**Proteins in the nuclear fraction of CD40L-activated human naive B cells**

Naive B cells from human blood were activated in culture with CD40 ligand, which mimics T-cell help. After cytoplasmic, organelle and membrane proteins had been removed with successive detergents, the remaining material was extracted with a high-salt buffer containing dodecyl maltoside. This last extract is meant to hold nuclear proteins.

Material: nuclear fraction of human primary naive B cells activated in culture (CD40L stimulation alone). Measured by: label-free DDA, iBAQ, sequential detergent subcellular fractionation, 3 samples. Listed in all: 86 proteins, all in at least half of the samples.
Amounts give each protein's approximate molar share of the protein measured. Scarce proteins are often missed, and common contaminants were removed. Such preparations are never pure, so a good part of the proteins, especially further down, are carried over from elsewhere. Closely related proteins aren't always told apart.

Actin, cytoplasmic 2 (ACTG1) [480000 ppm, usual location: cytoplasm and cytoskeleton]
Histone H2A type 1-J (H2AC14/H2AC12/H2AJ/…) [120000 ppm, usual location: nucleus and chromosome]
Histone H4 (H4C1) [59000 ppm, usual location: nucleus and chromosome]
Histone H1.4 (H1-4/H1-1) [42000 ppm, usual location: nucleus and chromosome]
Actin, cytoplasmic 1 (ACTB) [38000 ppm, usual location: cytoplasm and cytoskeleton]
Histone H3.2 (H3C15/H3-4/H3-3A/…) [33000 ppm, seen in 2 of 3, usual location: nucleus and chromosome]
Histone H2B type F-S (H2BC12L/H2BC12/H2BC14/…) [23000 ppm, seen in 2 of 3, usual location: nucleus and chromosome]
Actin-related protein 2/3 complex subunit 4 (ARPC4) [12000 ppm, usual location: cytoplasm and cytoskeleton]
Heterogeneous nuclear ribonucleoproteins C1/C2 (HNRNPC) [9400 ppm, usual location: nucleus]
Spliceosome RNA helicase DDX39B (DDX39B) [9400 ppm, usual location: nucleus and cytoplasm]
Heterogeneous nuclear ribonucleoproteins A2/B1 (HNRNPA2B1) [7100 ppm, seen in 2 of 3, usual location: nucleus and nucleoplasm]
Nucleophosmin (NPM1) [6300 ppm, seen in 2 of 3, usual location: nucleus and nucleolus]
Polyadenylate-binding protein 2 (PABPN1/BCL2L2) [6300 ppm, usual location: nucleus and cytoplasm]
SAP domain-containing ribonucleoprotein (SARNP) [6000 ppm, usual location: nucleus]
F-actin-capping protein subunit alpha-1 (CAPZA1) [4800 ppm, usual location: cytoplasm and cytoskeleton]
Histone H1.2 (H1-2) [4500 ppm, seen in 2 of 3, usual location: nucleus and chromosome]
Actin-related protein 3 (ACTR3) [4400 ppm, usual location: cytoplasm and cytoskeleton]
Heterogeneous nuclear ribonucleoprotein K (HNRNPK) [3900 ppm, usual location: cytoplasm and nucleus]
Polypyrimidine tract-binding protein 1 (PTBP1) [3400 ppm, usual location: nucleus]
F-actin-capping protein subunit beta (CAPZB) [3100 ppm, usual location: cytoplasm and cytoskeleton]
Heterogeneous nuclear ribonucleoprotein D0 (HNRNPD) [3000 ppm, seen in 2 of 3, usual location: nucleus and cytoplasm]
Histone H1.5 (H1-5) [3000 ppm, seen in 2 of 3, usual location: nucleus and chromosome]
Lamina-associated polypeptide 2, isoforms beta/gamma (TMPO) [3000 ppm, usual location: nucleus and cytoplasm]
ATP synthase F(1) complex subunit beta, mitochondrial (ATP5F1B) [2800 ppm, usual location: mitochondrion]
Actin-related protein 2/3 complex subunit 3 (ARPC3) [2800 ppm, usual location: cytoplasm and cytoskeleton]
Signal recognition particle 14 kDa protein (SRP14) [2600 ppm, seen in 2 of 3, usual location: cytoplasm]
Heterogeneous nuclear ribonucleoprotein A1 (HNRNPA1/HNRNPA1L2) [2500 ppm, seen in 2 of 3, usual location: nucleus and cytoplasm]
2,4-dienoyl-CoA reductase [(3E)-enoyl-CoA-producing], mitochondrial (DECR1) [2400 ppm, usual location: mitochondrion]
ATP synthase F(1) complex subunit alpha, mitochondrial (ATP5F1A) [2300 ppm, usual location: mitochondrion and cell membrane]
Fatty acid-binding protein 5 (FABP5) [2100 ppm, seen in 2 of 3, usual location: cytoplasm and nucleus]
Importin subunit beta-1 (KPNB1) [2000 ppm, usual location: cytoplasm and nucleus]
Putative elongation factor 1-alpha-like 3 (EEF1A1P5/EEF1A1/EEF1A2) [1900 ppm, usual location: cytoplasm]
Heterogeneous nuclear ribonucleoprotein U (HNRNPU) [1900 ppm, usual location: nucleus and chromosome]
Heat shock cognate 71 kDa protein (HSPA8) [1900 ppm, usual location: cytoplasm and melanosome]
Heterogeneous nuclear ribonucleoprotein H (HNRNPH1) [1800 ppm, seen in 2 of 3, usual location: nucleus and nucleoplasm]
ELAV-like protein 1 (ELAVL1) [1800 ppm, seen in 2 of 3, usual location: cytoplasm and nucleus]
60 kDa heat shock protein, mitochondrial (HSPD1) [1800 ppm, usual location: mitochondrion]
Histone-binding protein RBBP4 (RBBP4/RBBP7) [1800 ppm, usual location: nucleus and chromosome]
Serine/arginine-rich splicing factor 6 (SRSF6) [1700 ppm, seen in 2 of 3, usual location: nucleus]
Nucleolin (NCL) [1700 ppm, seen in 2 of 3, usual location: nucleus and nucleolus]
Voltage-gated monoatomic cation channel TMEM109 (TMEM109) [1600 ppm, usual location: nucleus and endoplasmic reticulum]
Actin-related protein 2/3 complex subunit 1B (ARPC1B) [1600 ppm, seen in 2 of 3, usual location: cytoplasm and cytoskeleton]
Poly [ADP-ribose] polymerase 1 (PARP1) [1500 ppm, usual location: chromosome and nucleus]
TAR DNA-binding protein 43 (TARDBP) [1400 ppm, usual location: nucleus and cytoplasm]
Actin-related protein 2/3 complex subunit 2 (ARPC2) [1400 ppm, seen in 2 of 3, usual location: cytoplasm and cytoskeleton]
Cofilin-1 (CFL1) [1400 ppm, seen in 2 of 3, usual location: nucleus and cytoplasm]
Probable ATP-dependent RNA helicase DDX17 (DDX17) [1400 ppm, usual location: nucleus and nucleolus]
Heterogeneous nuclear ribonucleoprotein F (HNRNPF) [1300 ppm, seen in 2 of 3, usual location: nucleus and nucleoplasm]
RNA-binding protein Raly (RALY) [1300 ppm, usual location: nucleus]
DNA repair nuclease/redox regulator APEX1 (APEX1) [1300 ppm, seen in 2 of 3, usual location: nucleus and nucleolus]
Plastin-2 (LCP1) [1200 ppm, usual location: cytoplasm and cytoskeleton]
Poly(rC)-binding protein 1 (PCBP1) [1100 ppm, seen in 2 of 3, usual location: nucleus and cytoplasm]
Heterogeneous nuclear ribonucleoprotein R (HNRNPR) [1100 ppm, usual location: nucleus and microsome]
X-ray repair cross-complementing protein 6 (XRCC6) [1000 ppm, usual location: nucleus and chromosome]
Heterogeneous nuclear ribonucleoprotein A3 (HNRNPA3) [950 ppm, seen in 2 of 3, usual location: nucleus]
Serine hydroxymethyltransferase, mitochondrial (SHMT2) [910 ppm, seen in 2 of 3, usual location: mitochondrion and cytoplasm]
Splicing factor 1 (SF1) [830 ppm, seen in 2 of 3, usual location: nucleus]
Eukaryotic initiation factor 4A-III (EIF4A3) [730 ppm, seen in 2 of 3, usual location: nucleus and cytoplasm]
F-actin-capping protein subunit alpha-2 (CAPZA2) [640 ppm, seen in 2 of 3]
Small ribosomal subunit protein uS2 (RPSA) [620 ppm, seen in 2 of 3, usual location: cell membrane and cytoplasm]
Heterogeneous nuclear ribonucleoprotein D-like (HNRNPDL) [580 ppm, seen in 2 of 3, usual location: nucleus and cytoplasm]
Heterogeneous nuclear ribonucleoprotein M (HNRNPM) [560 ppm, seen in 2 of 3, usual location: nucleus and nucleolus]
Tropomyosin alpha-3 chain (TPM3) [560 ppm, seen in 2 of 3, usual location: cytoplasm and cytoskeleton]
Non-selective voltage-gated ion channel VDAC2 (VDAC2) [550 ppm, seen in 2 of 3, usual location: mitochondrion and membrane]
Heterogeneous nuclear ribonucleoprotein H3 (HNRNPH3) [540 ppm, seen in 2 of 3, usual location: nucleus]
Cleavage stimulation factor subunit 2 (CSTF2) [500 ppm, seen in 2 of 3, usual location: nucleus]
Ran GTPase-activating protein 1 (RANGAP1) [490 ppm, seen in 2 of 3, usual location: cytoplasm and nucleus]
Torsin-1A-interacting protein 1 (TOR1AIP1) [480 ppm, seen in 2 of 3, usual location: nucleus]
Splicing factor 3A subunit 3 (SF3A3) [400 ppm, seen in 2 of 3, usual location: nucleus]
HLA class I histocompatibility antigen, A alpha chain (HLA-A) [380 ppm, seen in 2 of 3, usual location: cell membrane and endoplasmic reticulum]
Albumin (ALB) [370 ppm, seen in 2 of 3, usual location: secreted]
Guanine nucleotide-binding protein G(i) subunit alpha-2 (GNAI2) [370 ppm, seen in 2 of 3, usual location: cytoplasm and cytoskeleton]
Guanine nucleotide-binding protein G(I)/G(S)/G(T) subunit beta-1 (GNB1) [370 ppm, seen in 2 of 3]
Small ribosomal subunit protein eS19 (RPS19) [360 ppm, seen in 2 of 3, usual location: cytoplasm and nucleus]
Trifunctional enzyme subunit beta, mitochondrial (HADHB) [350 ppm, seen in 2 of 3, usual location: mitochondrion and endoplasmic reticulum]
X-ray repair cross-complementing protein 5 (XRCC5) [350 ppm, seen in 2 of 3, usual location: nucleus and nucleolus]
Arginase-1 (ARG1) [300 ppm, seen in 2 of 3, usual location: cytoplasm and cytoplasmic granule]
Splicing factor 3B subunit 3 (SF3B3) [300 ppm, seen in 2 of 3, usual location: nucleus]
Host cell factor 1 (HCFC1) [270 ppm, seen in 2 of 3, usual location: cytoplasm and nucleus]
Lysosome-associated membrane glycoprotein 1 (LAMP1) [260 ppm, seen in 2 of 3, usual location: lysosome and endosome membrane]
Decreased expression in renal and prostate cancer protein (DERPC) [230 ppm, seen in 2 of 3, usual location: nucleus]
Cell cycle and apoptosis regulator protein 2 (CCAR2) [230 ppm, usual location: nucleus and cytoplasm]
Lamin-B1 (LMNB1) [210 ppm, seen in 2 of 3, usual location: nucleus]
GA-binding protein alpha chain (GABPA) [160 ppm, seen in 2 of 3, usual location: nucleus]
Matrin-3 (MATR3) [150 ppm, seen in 2 of 3, usual location: nucleus]
Sister chromatid cohesion protein PDS5 homolog A (PDS5A) [76 ppm, seen in 2 of 3, usual location: nucleus]

Histones, hnRNPs, splicing factors, nucleophosmin, PARP1 and the nuclear envelope protein TMPO give this extract a nuclear character. Actin dominates the list, and Arp2/3 subunits and capping proteins are also present. This suggests that insoluble cytoskeleton left over from earlier steps was released together with the nuclei.